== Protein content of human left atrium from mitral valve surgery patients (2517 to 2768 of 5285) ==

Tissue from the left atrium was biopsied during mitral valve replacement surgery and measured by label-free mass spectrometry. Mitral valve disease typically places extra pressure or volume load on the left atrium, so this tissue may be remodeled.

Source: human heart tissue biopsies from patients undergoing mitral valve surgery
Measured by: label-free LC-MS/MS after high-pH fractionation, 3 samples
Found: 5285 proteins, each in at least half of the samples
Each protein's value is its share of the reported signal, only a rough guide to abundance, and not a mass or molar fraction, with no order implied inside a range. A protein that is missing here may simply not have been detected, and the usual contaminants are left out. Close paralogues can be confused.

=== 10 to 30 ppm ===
ABCF3 (ATP-binding cassette sub-family F member 3) [Q9NUQ8]
ABR (Active breakpoint cluster region-related protein) [Q12979]
ABRACL (Costars family protein ABRACL) [Q9P1F3]
AC073896.1 (Uncharacterized protein) [ENSP00000446743]
ACAP2 (Arf-GAP with coiled-coil, ANK repeat and PH domain-containing protein 2) [Q15057]
ADO (2-aminoethanethiol dioxygenase) [Q96SZ5]
AFDN (Afadin) [P55196]
AGO3 (Protein argonaute-3) [Q9H9G7]
AIDA (Axin interactor, dorsalization-associated protein) [Q96BJ3]
AKAP11 (A-kinase anchor protein 11) [Q9UKA4]
ALDH1A3 (Retinaldehyde dehydrogenase 3) [P47895]
ALDH1L2 (Mitochondrial 10-formyltetrahydrofolate dehydrogenase) [Q3SY69]
ALPK3 (Alpha-protein kinase 3) [Q96L96]
ANKMY2 (Ankyrin repeat and MYND domain-containing protein 2) [Q8IV38]
ANO6 (Anoctamin-6) [Q4KMQ2]
AP3D1 (adaptor-related protein complex 3, delta 1 subunit) [ENSP00000347416]
AP3M1 (AP-3 complex subunit mu-1) [Q9Y2T2]
API5 (Apoptosis inhibitor 5) [Q9BZZ5]
ARF6 (ADP-ribosylation factor 6) [P62330]
ARFIP1 (Arfaptin-1) [P53367]
ARHGEF7 (Rho guanine nucleotide exchange factor 7) [Q14155]
ASAP2 (Arf-GAP with SH3 domain, ANK repeat and PH domain-containing protein 2) [O43150]
ATL2 (Atlastin-2) [Q8NHH9]
ATP6V1D (V-type proton ATPase subunit D) [Q9Y5K8]
BPNT2 (Golgi-resident adenosine 3',5'-bisphosphate 3'-phosphatase) [Q9NX62]
BRCC3 (Lys-63-specific deubiquitinase BRCC36) [P46736]
C15orf52 (chromosome 15 open reading frame 52) [ENSP00000453969]
C1orf198 (Uncharacterized protein C1orf198) [Q9H425]
C4B (Complement C4-B) [P0C0L5]
CAB39L (Calcium-binding protein 39-like) [Q9H9S4]
CAPG (Macrophage-capping protein) [P40121]
CARM1 (Histone-arginine methyltransferase CARM1) [Q86X55]
CCDC50 (Coiled-coil domain-containing protein 50) [Q8IVM0]
CCN5 (CCN family member 5) [O76076]
CD5L (CD5 antigen-like) [O43866]
CDV3 (Protein CDV3 homolog) [Q9UKY7]
CELF2 (CUGBP, Elav-like family member 2) [ENSP00000443926]
CHCHD7 (Coiled-coil-helix-coiled-coil-helix domain-containing protein 7) [Q9BUK0]
CLPX (ATP-dependent clpX-like chaperone, mitochondrial) [O76031]
COPE (Coatomer subunit epsilon) [O14579]
COPZ1 (Coatomer subunit zeta-1) [P61923]
COTL1 (Coactosin-like protein) [Q14019]
CPOX (coproporphyrinogen oxidase) [ENSP00000264193]
CPSF6 (Cleavage and polyadenylation specificity factor subunit 6) [Q16630]
CSTF2 (Cleavage stimulation factor subunit 2) [P33240]
CTPS1 (CTP synthase 1) [ENSP00000361704]
CTSA (cathepsin A) [ENSP00000361562]
DDX46 (DEAD (Asp-Glu-Ala-Asp) box polypeptide 46) [ENSP00000416534]
DEK (DEK proto-oncogene) [ENSP00000380414]
DFFA (DNA fragmentation factor subunit alpha) [O00273]
DGUOK (Deoxyguanosine kinase, mitochondrial) [Q16854]
DIAPH2 (Protein diaphanous homolog 2) [O60879]
DMPK (Myotonin-protein kinase) [Q09013]
DNAJA1 (DnaJ homolog subfamily A member 1) [P31689]
ECE1 (Endothelin-converting enzyme 1) [P42892]
EEFSEC (Selenocysteine-specific elongation factor) [P57772]
EFEMP2 (EGF-containing fibulin-like extracellular matrix protein 2) [O95967]
EMC7 (Endoplasmic reticulum membrane protein complex subunit 7) [Q9NPA0]
EMC8 (ER membrane protein complex subunit 8) [O43402]
EOGT (EGF domain-specific O-linked N-acetylglucosamine transferase) [Q5NDL2]
EPB41L1 (Band 4.1-like protein 1) [Q9H4G0]
EPB42 (erythrocyte membrane protein band 4.2) [ENSP00000300215]
ERGIC1 (Endoplasmic reticulum-Golgi intermediate compartment protein 1) [Q969X5]
FARS2 (Phenylalanine--tRNA ligase, mitochondrial) [O95363]
FBN2 (fibrillin 2) [ENSP00000424571]
FDPS (Farnesyl pyrophosphate synthase) [P14324]
FER (Tyrosine-protein kinase Fer) [P16591]
FGL2 (Fibroleukin) [Q14314]
FLAD1 (FAD synthase) [Q8NFF5]
FN3KRP (Ketosamine-3-kinase) [Q9HA64]
FNTA (Protein farnesyltransferase/geranylgeranyltransferase type-1 subunit alpha) [P49354]
FRY (Protein furry homolog) [Q5TBA9]
FSD2 (Fibronectin type III and SPRY domain-containing protein 2) [A1L4K1]
FSIP2 (fibrous sheath interacting protein 2) [ENSP00000344403]
FUS (RNA-binding protein FUS) [P35637]
FXR2 (RNA-binding protein FXR2) [P51116]
GABARAPL2 (Gamma-aminobutyric acid receptor-associated protein-like 2) [P60520]
GALE (UDP-glucose 4-epimerase) [Q14376]
GATB (Glutamyl-tRNA(Gln) amidotransferase subunit B, mitochondrial) [O75879]
GFER (FAD-linked sulfhydryl oxidase ALR) [P55789]
GFUS (GDP-L-fucose synthase) [Q13630]
GGT5 (Glutathione hydrolase 5 proenzyme) [P36269]
GJA1 (Gap junction alpha-1 protein) [P17302]
GMDS (GDP-mannose 4,6 dehydratase) [O60547]
GMPS (GMP synthase [glutamine-hydrolyzing]) [P49915]
GNG11 (Guanine nucleotide-binding protein G(I)/G(S)/G(O) subunit gamma-11) [P61952]
GOLIM4 (Golgi integral membrane protein 4) [O00461]
GPC6 (Glypican-6) [Q9Y625]
GTF2I (General transcription factor II-I) [P78347]
GUCY1A1 (Guanylate cyclase soluble subunit alpha-1) [Q02108]
HABP2 (Factor VII-activating protease) [Q14520]
HBG1 (Hemoglobin subunit gamma-1) [P69891]
HECTD1 (E3 ubiquitin-protein ligase HECTD1) [Q9ULT8]
HLA-A (HLA class I histocompatibility antigen, A alpha chain) [P04439]
HMGN4 (High mobility group nucleosome-binding domain-containing protein 4) [O00479]
HPCAL1 (Hippocalcin-like protein 1) [P37235]
HSBP1 (Heat shock factor-binding protein 1) [O75506]
HSPBP1 (Hsp70-binding protein 1) [Q9NZL4]
IFI16 (Gamma-interferon-inducible protein 16) [Q16666]
INF2 (Inverted formin-2) [Q27J81]
INPPL1 (Phosphatidylinositol 3,4,5-trisphosphate 5-phosphatase 2) [O15357]
ISLR (Immunoglobulin superfamily containing leucine-rich repeat protein) [O14498]
ITGA8 (Integrin alpha-8) [P53708]
ITGB5 (Integrin beta-5) [P18084]
JCHAIN (Immunoglobulin J chain) [P01591]
KLC4 (Kinesin light chain 4) [Q9NSK0]
KPNA6 (Importin subunit alpha-7) [O60684]
LAMTOR5 (late endosomal/lysosomal adaptor, MAPK and MTOR activator 5) [ENSP00000256644]
LARP1 (La-related protein 1) [Q6PKG0]
LGMN (Legumain) [Q99538]
LIAS (lipoic acid synthetase) [ENSP00000261434]
LNPK (Endoplasmic reticulum junction formation protein lunapark) [Q9C0E8]
LRRC40 (Leucine-rich repeat-containing protein 40) [Q9H9A6]
LRSAM1 (E3 ubiquitin-protein ligase LRSAM1) [Q6UWE0]
LSM3 (U6 snRNA-associated Sm-like protein LSm3) [P62310]
MAIP1 (m-AAA protease-interacting protein 1, mitochondrial) [Q8WWC4]
MAP1LC3A (Microtubule-associated protein 1 light chain 3 alpha) [Q9H492]
MATN2 (Matrilin-2) [O00339]
MPV17 (Mitochondrial inner membrane protein Mpv17) [P39210]
MRAS (Ras-related protein M-Ras) [O14807]
MRPL16 (Large ribosomal subunit protein uL16m) [Q9NX20]
MRPL19 (Large ribosomal subunit protein bL19m) [P49406]
MRPL22 (Large ribosomal subunit protein uL22m) [Q9NWU5]
MRPL24 (Large ribosomal subunit protein uL24m) [Q96A35]
MRPL27 (Large ribosomal subunit protein bL27m) [Q9P0M9]
MRPL41 (Large ribosomal subunit protein mL41) [Q8IXM3]
MRPL47 (Large ribosomal subunit protein uL29m) [Q9HD33]
MRPS11 (Small ribosomal subunit protein uS11m) [P82912]
MRPS18A (Large ribosomal subunit protein mL66) [Q9NVS2]
MRPS24 (Small ribosomal subunit protein uS3m) [Q96EL2]
MTFR1L (Mitochondrial fission regulator 1-like) [Q9H019]
MYO1D (Unconventional myosin-Id) [O94832]
NCKAP1 (Nck-associated protein 1) [Q9Y2A7]
NCLN (BOS complex subunit NCLN) [Q969V3]
NDRG3 (Protein NDRG3) [Q9UGV2]
NDUFAF3 (NADH dehydrogenase [ubiquinone] 1 alpha subcomplex assembly factor 3) [Q9BU61]
NDUFB2 (NADH dehydrogenase [ubiquinone] 1 beta subcomplex subunit 2, mitochondrial) [O95178]
NEGR1 (Neuronal growth regulator 1) [Q7Z3B1]
NMT1 (Glycylpeptide N-tetradecanoyltransferase 1) [P30419]
NNMT (Nicotinamide N-methyltransferase) [P40261]
NT5C2 (Cytosolic purine 5'-nucleotidase) [P49902]
NTN1 (Netrin-1) [O95631]
NUDT21 (Cleavage and polyadenylation specificity factor subunit 5) [O43809]
NUP93 (Nuclear pore complex protein Nup93) [Q8N1F7]
OMA1 (Metalloendopeptidase OMA1, mitochondrial) [Q96E52]
OXA1L (Mitochondrial inner membrane protein OXA1L) [Q15070]
PACS2 (Phosphofurin acidic cluster sorting protein 2) [Q86VP3]
PAPSS2 (Bifunctional 3'-phosphoadenosine 5'-phosphosulfate synthase 2) [O95340]
PARS2 (Probable proline--tRNA ligase, mitochondrial) [Q7L3T8]
PAWR (PRKC apoptosis WT1 regulator protein) [Q96IZ0]
PCNA (Proliferating cell nuclear antigen) [P12004]
PDLIM2 (PDZ and LIM domain protein 2) [Q96JY6]
PET100 (Protein PET100 homolog, mitochondrial) [P0DJ07]
PEX19 (Peroxisomal biogenesis factor 19) [P40855]
PFDN4 (Prefoldin subunit 4) [Q9NQP4]
PGAM5 (Serine/threonine-protein phosphatase PGAM5, mitochondrial) [Q96HS1]
PHYH (Phytanoyl-CoA dioxygenase, peroxisomal) [O14832]
PIK3CB (Phosphatidylinositol 4,5-bisphosphate 3-kinase catalytic subunit beta isoform) [P42338]
PIK3R1 (Phosphatidylinositol 3-kinase regulatory subunit alpha) [P27986]
PLTP (Phospholipid transfer protein) [P55058]
PMM2 (Phosphomannomutase 2) [O15305]
POLR2B (DNA-directed RNA polymerase II subunit RPB2) [P30876]
POPDC1 (Popeye domain-containing protein 1) [Q8NE79]
PPFIBP1 (Liprin-beta-1) [Q86W92]
PPIL3 (Peptidyl-prolyl cis-trans isomerase-like 3) [Q9H2H8]
PPM1K (Protein phosphatase Mn(2+)-dependent 1K) [Q8N3J5]
PPP1CA (Serine/threonine-protein phosphatase PP1-alpha catalytic subunit) [P62136]
PPP1R3A (Protein phosphatase 1 regulatory subunit 3A) [Q16821]
PPP6R3 (Serine/threonine-protein phosphatase 6 regulatory subunit 3) [Q5H9R7]
PRKCA (Protein kinase C alpha type) [P17252]
PRKN (E3 ubiquitin-protein ligase parkin) [O60260]
PRRC2A (Protein PRRC2A) [P48634]
PTK2 (Focal adhesion kinase 1) [Q05397]
PTRH2 (Peptidyl-tRNA hydrolase 2, mitochondrial) [Q9Y3E5]
PVR (poliovirus receptor) [ENSP00000402060]
QKI (KH domain-containing RNA-binding protein QKI) [Q96PU8]
QNG1 (Queuosine 5'-phosphate N-glycosylase/hydrolase) [Q5T6V5]
RAB35 (Ras-related protein Rab-35) [Q15286]
RAB5A (Ras-related protein Rab-5A) [P20339]
RABEP2 (Rab GTPase-binding effector protein 2) [Q9H5N1]
RASA3 (Ras GTPase-activating protein 3) [Q14644]
RBKS (Ribokinase) [Q9H477]
RBM38/RBM24 (RNA-binding protein 38) [Q9H0Z9]
RCN3 (Reticulocalbin-3) [Q96D15]
RCSD1 (CapZ-interacting protein) [Q6JBY9]
RELA (Transcription factor p65) [Q04206]
RHEB (GTP-binding protein Rheb) [Q15382]
RPA2 (Replication protein A 32 kDa subunit) [P15927]
RPA3 (Replication protein A 14 kDa subunit) [P35244]
RPL24 (Large ribosomal subunit protein eL24) [P83731]
RPS15 (Small ribosomal subunit protein uS19) [P62841]
RTN3 (Reticulon-3) [O95197]
SARS2 (Serine--tRNA ligase, mitochondrial) [Q9NP81]
SCAMP1 (Secretory carrier-associated membrane protein 1) [O15126]
SCLY (Selenocysteine lyase) [Q96I15]
SCN5A (sodium channel, voltage-gated, type V, alpha subunit) [ENSP00000410257]
SCRN3 (Secernin-3) [Q0VDG4]
SDHD (Succinate dehydrogenase [ubiquinone] cytochrome b small subunit, mitochondrial) [O14521]
SEC16A (Protein transport protein Sec16A) [O15027]
SEC24B (Protein transport protein Sec24B) [O95487]
SELENOW (Selenoprotein W) [P63302]
SEPTIN5 (Septin-5) [Q99719]
SF3A3 (Splicing factor 3A subunit 3) [Q12874]
SH3BGR (SH3 domain binding glutamate-rich protein) [ENSP00000332513]
SKIC8 (Superkiller complex protein 8) [Q9GZS3]
SLC20A2 (Sodium-dependent phosphate transporter 2) [Q08357]
SLC25A25 (Mitochondrial adenyl nucleotide antiporter SLC25A25) [Q6KCM7]
SMAD5 (Mothers against decapentaplegic homolog 5) [Q99717]
SMARCC2 (SWI/SNF complex subunit SMARCC2) [Q8TAQ2]
SMC1A (Structural maintenance of chromosomes protein 1A) [Q14683]
SMC2 (Structural maintenance of chromosomes protein 2) [O95347]
SMCHD1 (Structural maintenance of chromosomes flexible hinge domain-containing protein 1) [A6NHR9]
SMIM20 (Small integral membrane protein 20) [Q8N5G0]
SNRPA (U1 small nuclear ribonucleoprotein A) [P09012]
SNX27 (Sorting nexin-27) [Q96L92]
SPART (Spartin) [Q8N0X7]
SRP68 (Signal recognition particle subunit SRP68) [Q9UHB9]
SRRM2 (Serine/arginine repetitive matrix protein 2) [Q9UQ35]
SRRT (Serrate RNA effector molecule homolog) [Q9BXP5]
SRSF4 (Serine/arginine-rich splicing factor 4) [Q08170]
STAT4 (Signal transducer and activator of transcription 4) [Q14765]
STMN1 (Stathmin) [P16949]
STRIP2 (Striatin-interacting protein 2) [Q9ULQ0]
TARS3 (Threonine--tRNA ligase 2, cytoplasmic) [A2RTX5]
TBC1D1 (TBC1 domain family member 1) [Q86TI0]
TECRL (Trans-2,3-enoyl-CoA reductase-like) [Q5HYJ1]
TEX2 (Testis-expressed protein 2) [Q8IWB9]
THBS3 (Thrombospondin-3) [P49746]
THTPA (Thiamine-triphosphatase) [Q9BU02]
THUMPD1 (THUMP domain-containing protein 1) [Q9NXG2]
TIGAR (Fructose-2,6-bisphosphatase TIGAR) [Q9NQ88]
TMED4 (Transmembrane emp24 domain-containing protein 4) [Q7Z7H5]
TMED5 (Transmembrane emp24 domain-containing protein 5) [Q9Y3A6]
TMEM205 (Transmembrane protein 205) [Q6UW68]
TMEM245 (Transmembrane protein 245) [Q9H330]
TOMM22 (Mitochondrial import receptor subunit TOM22 homolog) [Q9NS69]
TSC22D1 (TSC22 domain family protein 1) [Q15714]
TTLL12 (Tubulin--tyrosine ligase-like protein 12) [Q14166]
U2AF2 (Splicing factor U2AF 65 kDa subunit) [P26368]
UBE2K (Ubiquitin-conjugating enzyme E2 K) [P61086]
UFM1 (Ubiquitin-fold modifier 1) [P61960]
UFSP2 (Ufm1-specific protease 2) [Q9NUQ7]
UNC45A (Protein unc-45 homolog A) [Q9H3U1]
UQCC6 (Ubiquinol-cytochrome c reductase complex assembly factor 6) [Q69YU5]
UROD (Uroporphyrinogen decarboxylase) [P06132]
USP10 (Ubiquitin carboxyl-terminal hydrolase 10) [Q14694]
VAC14 (Protein VAC14 homolog) [Q08AM6]
WDFY1 (WD repeat and FYVE domain-containing protein 1) [Q8IWB7]
WDR77 (Methylosome protein WDR77) [Q9BQA1]
XPNPEP3 (Xaa-Pro aminopeptidase 3) [Q9NQH7]
YBX1 (Y-box-binding protein 1) [P67809]
ZMPSTE24 (CAAX prenyl protease 1 homolog) [O75844]